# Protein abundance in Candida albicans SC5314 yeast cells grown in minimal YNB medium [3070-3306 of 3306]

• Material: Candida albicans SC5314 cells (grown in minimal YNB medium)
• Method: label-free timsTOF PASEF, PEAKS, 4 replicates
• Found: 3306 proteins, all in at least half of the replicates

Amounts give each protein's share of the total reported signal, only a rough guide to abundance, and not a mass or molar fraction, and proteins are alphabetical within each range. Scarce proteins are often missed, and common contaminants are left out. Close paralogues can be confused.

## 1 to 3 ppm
Gene	Protein id	Protein name
BNA7	Q59ZV4	Kynurenine formamidase
CWC26	Q5AL13	Pre-mRNA-splicing factor CWC26
ELC1	Q59RB3	Elongin-C
ERG25	O59933	C-4 methylsterol oxidase
ESA1	Q5A7Q2	Histone acetyltransferase ESA1
INN1	A0A1D8PSB2	Inn1p
MAL31	Q5AK39	Maltose permease
MRE11	A0A1D8PQT2	Double-strand break repair protein
MRR1	Q5A4G2	Multidrug resistance regulator 1
MSS4	A0A1D8PJ31	1-phosphatidylinositol-4-phosphate 5-kinase
NCR1	A0A1D8PFW9	Sphingolipid transporter
NIT2	A0A1D8PTV6	Putative hydrolase
OPI1	A0A1D8PGK8	Transcriptional regulator
ORC1	A0A1D8PCY1	Origin recognition complex subunit 1
orf19.10042	A0A1D8PJ21	Proteoglycan 4-like
orf19.10063	Q5A9D7	Transcription factor TFIIIB subunit
orf19.10078	Q5A9C1	aminoacyl-tRNA hydrolase
orf19.10372	Q5A1Y9	Uncharacterized protein
orf19.10782	Q5A857	RPAP3_C domain-containing protein
orf19.10859	A0A1D8PCI8	Protein YOP1
orf19.11056	A0A1D8PHG8	Protein Smaug
orf19.11314	A0A1D8PM51	Transcription factor TFIIIC subunit
orf19.11783	A0A1D8PNJ4	Vacuolar protein-sorting-associated protein 46
orf19.11799	Q5AG55	NADH dehydrogenase [ubiquinone] 1 alpha subcomplex subunit
orf19.12493	Q5AKV1	Respiration factor 2
orf19.12642	A0A1D8PR66	E3 ubiquitin-protein ligase
orf19.12711	Q5A3M4	PH domain-containing protein
orf19.12880	Q5A7P2	ribonuclease Z
orf19.13553	A0A1D8PTH2	Sec39 domain-containing protein
orf19.13567	A0A1D8PTF6	Kinesin motor domain-containing protein
orf19.13660	A0A1D8PDU5	Peroxin-13
orf19.13845	A0A1D8PR30	Protein kinase domain-containing protein
orf19.13936	Q5AGV5	PH domain-containing protein
orf19.14018	Q5ADW5	Protein SPT2 homolog
orf19.5688	A0A1D8PMU4	Uncharacterized protein
orf19.6912	A0A1D8PQT6	Ethanolamine kinase
orf19.7061	A0A1D8PQM3	PRK domain-containing protein
orf19.7163	A0A1D8PRH9	Uncharacterized protein
orf19.7243	A0A1D8PFW6	Deoxycytidine monophosphate deaminase
orf19.7854	A0A1D8PI94	Serine/threonine protein kinase
orf19.7855	Q59SC0	Glyoxylate reductase
orf19.8049	A0A1D8PDJ0	FHA domain-containing protein
orf19.8304	A0A1D8PPS7	Signal recognition particle subunit SRP72
orf19.8486	A0A1D8PGY5	Putative metalloreductase
orf19.8549	Q5A512	Assembly factor CBP4
orf19.8719	A0A1D8PNS9	Lactamase_B domain-containing protein
orf19.8997	Q59P95	Ureidoglycolate hydrolase
orf19.9417	Q59U90	SH3 domain-containing protein
orf19.9432	A0A1D8PHZ3	RNA-binding domain-containing protein
PRP39	A0A1D8PGF5	Prp39p
SMF3	Q5ACZ8	Putative divalent metal ion transporter
SNU114	A0A1D8PH71	U5 snRNP GTPase
TFB3	A0A1D8PN00	RNA polymerase II transcription factor B subunit 3
TOM6	A0A1D8PJC1	Tom6p
TRM7	Q5ADU0	Putative tRNA (cytidine(32)/guanosine(34)-2'-O)-methyltransferase
TVP23	Q5APA2	Golgi apparatus membrane protein TVP23
UBP13	A0A1D8PG89	Ubiquitin carboxyl-terminal hydrolase
VPS16	A0A1D8PDC9	Probable vacuolar protein sorting-associated protein 16 homolog
YCG1	A0A1D8PJE8	Condensin subunit
YMX6	A0A1D8PQ66	NADH:ubiquinone reductase (non-electrogenic)
YOS9	Q5ACR4	Protein OS-9 homolog

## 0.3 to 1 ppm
Symbol	Protein id	Protein
ADF1	P46589	Adherence factor
AOX2	A0A1D8PEH5	Alternative oxidase
APL1	A0A1D8PFU6	AP complex subunit beta
APM4	Q5A2L1	Apm4p
APS3	Q59QC5	Clathrin-associated protein AP-3 complex component APS3
ATG20	Q59TN9	Autophagy-related protein 20
ATP23	Q59Z51	Mitochondrial inner membrane protease ATP23
AUR1	O13332	Inositol phosphorylceramide synthase
BAS1	Q5A683	Bas1p
CAALFM_C103120WA	Q5AI48	FAS1 domain-containing protein CaO19.3004
CAALFM_C702610CA	A0A1D8PR55	MRG domain-containing protein
CDC45	A0A1D8PTJ5	DNA replication initiation factor
CDR2	P78595	Multidrug resistance protein CDR2
CFL1	Q5A446	Ferric/cupric reductase transmembrane component 1
CHK1	Q5AHA0	Histidine protein kinase 1
CHS2	A0A1D8PTV3	chitin synthase
CHS8	A0A1D8PJ29	chitin synthase
COX16	Q5ACH7	Cytochrome c oxidase assembly protein COX16, mitochondrial
CUP2	Q5AKX6	Cup2p
CWT1	Q59M50	Cwt1p
DBP6	Q59MW2	ATP-dependent RNA helicase DBP6
DCC1	A0A1D8PQK7	Dcc1p
DML1	Q5A2W2	Protein DML1
EAF6	Q59QC2	Chromatin modification-related protein EAF6
EAF7	Q5A6Q7	Chromatin modification-related protein EAF7
EMC9	A0A1D8PG01	Emc9p
ERG24	A0A1D8PIC7	Delta(14)-sterol reductase ERG24
EXM2	Q5A0Y0	Exm2p
FAD3	A0A1D8PFL5	Fad3p
FMP45	A0A1D8PR25	Fmp45p
FRP1	A0A1D8PKY2	ferric-chelate reductase (NADPH)
FRP2	A0A1D8PQI6	ferric-chelate reductase (NADPH)
FTH1	A0A1D8PEK3	Fth1p
GCN5	Q59PZ5	Histone acetyltransferase GCN5
GYP7	A0A1D8PRC8	Oxidant-induced cell-cycle arrest protein 5
HAP5	A0A1D8PN26	Hap5p
HNT2	A0A1D8PKG2	Bis(5'-adenosyl)-triphosphatase
ISA1	Q5AC29	Fe-binding Fe/S cluster assembly protein
JAB1	Q59PG6	COP9 signalosome complex subunit 5
LAC1	A0A1D8PKA5	Lac1p
MPT5	A0A1D8PFN4	Mpt5p
NSG2	A0A1D8PJM6	Rhomboid domain-containing protein
orf19.10095	A0A1D8PS18	U6 snRNP complex subunit
orf19.10201	A0A1D8PLQ3	Gly-Xaa carboxypeptidase
orf19.10783	A0A1D8PRS9	RWD domain-containing protein
orf19.10839	Q5A905	Sphinganine kinase
orf19.11062	Q59ZE1	Uncharacterized protein
orf19.11109	A0A1D8PIA3	Putative asparagine synthase
orf19.11411	A0A1D8PNY1	Phospholipid scramblase
orf19.11453	A0A1D8PP30	Uncharacterized protein
orf19.11635	Q59SL4	Mitochondrial carrier
orf19.11644	A0A1D8PL39	Ribonuclease P/MRP protein subunit
orf19.11770	Q5AG85	Oxidoreductase
orf19.11801	A0A1D8PNL9	U4/U6-U5 snRNP complex subunit
orf19.11866	A0A1D8PSG8	BTP domain-containing protein
orf19.12171	A0A1D8PL76	Elongator subunit
orf19.12184	A0A1D8PEF5	Mtf2 domain-containing protein
orf19.1219	A0A1D8PQB1	E3 ubiquitin-protein ligase listerin
orf19.12264	A0A1D8PEK6	tRNA dimethylallyltransferase
orf19.12287	Q5APE1	Tyrosine-protein phosphatase domain-containing protein
orf19.12337	A0A1D8PEU0	DUF4604 domain-containing protein
orf19.12739	A0A1D8PF97	PH domain-containing protein
orf19.12806	Q5A5Q3	Transcription initiation factor TFIID subunit 8
orf19.12818	Q5A5P1	Origin recognition complex subunit 2
orf19.13071	A0A1D8PQ50	Protein kinase domain-containing protein
orf19.13268	Q59M53	RNA polymerase II transcription factor B subunit 2
orf19.13346	Q5ANH8	Altered inheritance of mitochondria protein 6
orf19.13364	Q5ANG0	Pex24p domain-containing protein
orf19.13579	Q5AAW1	ATP-dependent 5'-3' DNA helicase
orf19.13618	A0A1D8PDW7	DAO domain-containing protein
orf19.13708	A0A1D8PFG3	EAF domain-containing protein
orf19.13975	Q59R13	Putative serine/threonine-protein phosphatase
orf19.14024	A0A1D8PKU0	5'-nucleotidase
orf19.14032	Q5ADV1	Pre-mRNA-processing factor 19
orf19.14046	Q5ADT7	Uncharacterized protein
orf19.14082	Q5ADQ1	RRM domain-containing protein
orf19.216.1	A0A1D8PIC2	NADH dehydrogenase [ubiquinone] 1 beta subcomplex subunit 2
orf19.2638.1	A0A1D8PNN4	Uncharacterized protein
orf19.4921.1	A0A1D8PFL4	Uncharacterized protein
orf19.5692	A0A1D8PMT3	Anaphase-promoting complex subunit 4
orf19.7078	A0A1D8PQL7	Uncharacterized protein
orf19.7285	A0A1D8PTU2	Cleavage polyadenylation factor subunit
orf19.730	A0A1D8PTF4	Rho-GTPase-activating protein RGD2
orf19.7632	A0A1D8PU90	WD_REPEATS_REGION domain-containing protein
orf19.7754	A0A1D8PPJ3	RNA helicase
orf19.7937	Q5AEG3	Lung seven transmembrane receptor-domain-containing protein
orf19.7939	Q5AEG1	Transcriptional coactivator HFI1/ADA1
orf19.7955	A0A1D8PJN3	Phospholipid-transporting ATPase
orf19.8292	A0A1D8PF41	Glycosidase
orf19.8458	A0A1D8PGY1	Diphthine--ammonia ligase
orf19.8494	A0A1D8PGU5	DUF2470 domain-containing protein
orf19.8518	A0A1D8PGX4	Solute carrier family 66 member 3
orf19.8736	Q59TV1	BTB domain-containing protein
orf19.8780	A0A1D8PPB4	NDC10_II domain-containing protein
orf19.8812	A0A1D8PE47	Npa1 domain-containing protein
orf19.8886	A0A1D8PLW3	Fe2OG dioxygenase domain-containing protein
orf19.9054	A0A1D8PGH2	FYVE-type domain-containing protein
orf19.9058	Q5ALU3	COX assembly mitochondrial protein
orf19.9202	A0A1D8PJD5	ACB domain-containing protein
orf19.9244	A0A1D8PJA1	Regulator of phospholipase D SRF1
orf19.9373	A0A1D8PSW5	YBL081Wp-like protein
orf19.9599	A0A1D8PG77	C2H2-type domain-containing protein
orf19.9711	A0A1D8PI34	Glycosyltransferase family 61 protein
OXR1	Q5AEM5	Oxidation resistance protein 1
OYE2	A0A1D8PPM0	NADPH dehydrogenase
PAN2	Q5APK0	PAN2-PAN3 deadenylation complex catalytic subunit PAN2
PEX12	A0A1D8PGB2	Peroxin-12
PEX3	A0A1D8PE25	Peroxisomal biogenesis factor 3
PIR1	Q59SF7	Cell wall mannoprotein PIR1
PMT6	Q5A688	Dolichyl-phosphate-mannose--protein mannosyltransferase 6
POX1	A0A1D8PQ67	Acyl-coenzyme A oxidase
PPE1	Q5ALW7	Protein phosphatase methylesterase 1
PPZ1	Q59U06	Serine/threonine-protein phosphatase
PSY4	Q5AK01	Mediator of RNA polymerase II transcription subunit 8
RAD53	A0A1D8PJZ1	Serine/threonine-protein kinase RAD53
RAD7	A0A1D8PGH5	UV-damaged DNA-binding protein
RGD3	A0A1D8PTI9	Rgd3p
RIM15	A0A1D8PQP3	Protein kinase
RIM20	Q9UW12	pH-response regulator protein palA/RIM20
RRD1	Q5ADP9	Serine/threonine-protein phosphatase 2A activator 1
RRP36	Q59SN0	rRNA biogenesis protein RRP36
SFL1	Q5A287	Transcription factor SFL1
SLN1	Q5A872	Histidine protein kinase SLN1
SMC6	Q5AGX1	DNA repair protein
SNU71	Q5AM84	U1 small nuclear ribonucleoprotein component SNU71
SPC34	A0A1D8PM85	DASH complex subunit SPC34
SQS1	Q59UG4	Protein SQS1
SRB8	A0A1D8PM80	Mediator of RNA polymerase II transcription subunit 12
STE11	A0A1D8PGY4	Mitogen-activated protein kinase kinase kinase
SUA71	Q5AHZ3	Transcription factor TFIIB
TEM1	A0A1D8PCX9	Ras family GTPase
TFC4	A0A1D8PJI4	Transcription factor TFIIIC subunit
TPO4	A0A1D8PSL9	Tpo4p
VPS2	Q5A501	ESCRT-III subunit protein
WAL1	A0A1D8PU03	Actin-binding protein
YAK1	A0A1D8PH81	Serine/threonine protein kinase
YSY6	A0A1D8PJJ9	Stress-associated endoplasmic reticulum protein
ZCF8	A0A1D8PJ72	

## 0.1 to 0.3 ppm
Gene	Accession	Protein name
ALP1	Q59WG4	Alp1p
ATM1	Q59R09	Iron-sulfur clusters transporter ATM1, mitochondrial
BUD14	A0A1D8PHB1	Protein phosphatase regulator
CAALFM_C400490WA	A0A1D8PL26	2-(3-amino-3-carboxypropyl)histidine synthase subunit 2-2
CUP1	A0A1D8PNZ4	Cup1p
EBP1	A0A1D8PPK1	Probable NADPH dehydrogenase
ENA2	Q5ABA1	Na(+)-exporting P-type ATPase
EVP1	A0A1D8PKU6	Integral membrane protein
FAB1	A0A1D8PGH4	1-phosphatidylinositol-3-phosphate 5-kinase
GEP3	Q5ADV5	Genetic interactor of prohibitins 3, mitochondrial
GPI11	Q5AFT2	Glycosylphosphatidylinositol anchor biosynthesis protein 11
GPI8	Q59PU4	GPI-anchor transamidase
MED3	A0A1D8PMH1	Med3p
OCA5	Q5ADS3	Oxidant-induced cell-cycle arrest protein 5
orf19.10286	Q5AF36	Uncharacterized protein
orf19.10731	Q59MK3	rRNA-processing protein
orf19.11117	A0A1D8PI53	DH domain-containing protein
orf19.11355	A0A1D8PT85	ZT_dimer domain-containing protein
orf19.12136	Q5AMI0	Uncharacterized protein
orf19.12259	A0A1D8PEK0	Mitochondrial translation factor ATP22
orf19.12395	A0A1D8PFL0	ATPase expression protein 2, mitochondrial
orf19.12470	Q5AKX4	Ran-binding-domain-containing protein
orf19.12712	Q5A3M3	Protein OCA4
orf19.13622	A0A1D8PDX7	Phosphoglycerate mutase family protein
orf19.13957	A0A1D8PT31	GTP-binding protein
orf19.14023	Q5ADW0	DUF3144 domain-containing protein
orf19.5693	A0A1D8PMT2	GPI-anchor transamidase subunit
orf19.7159	A0A1D8PRI9	RTP1_C1 domain-containing protein
orf19.7223	A0A1D8PFW1	Protein-lysine N-methyltransferase
orf19.8305	Q59W37	DNA repair protein RAD5
PPM2	Q5A931	tRNA wybutosine-synthesizing protein 4
RAD16	Q5AI84	DNA repair protein
RAX1	Q5ANJ8	Rax1p
RCN1	A0A1D8PPK4	Rcn1p
SAM50	A0A1D8PKC1	SAM complex subunit
SMF12	A0A1D8PHV2	Divalent metal ion transporter
TRM9	Q5A386	tRNA (Carboxymethyluridine(34)-5-O)-methyltransferase
VPS11	A0A1D8PMF6	E3 ubiquitin-protein ligase PEP5